## T-complex protein 1 subunit eta (CCT7), Candida albicans [Q59YH4]

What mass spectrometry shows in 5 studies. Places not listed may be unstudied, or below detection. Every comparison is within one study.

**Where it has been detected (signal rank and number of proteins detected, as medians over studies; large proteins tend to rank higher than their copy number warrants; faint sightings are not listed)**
- cultured cells; #250 of 3600 (3 studies, 210 to 600)
- bone marrow-derived macrophages (Mus musculus with Candida albicans); #1600 of 9300 (1 study)

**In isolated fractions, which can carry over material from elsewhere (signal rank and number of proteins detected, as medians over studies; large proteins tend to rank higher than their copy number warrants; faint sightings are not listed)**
- cultured cells, mitochondria; #380 of 2000 (1 study)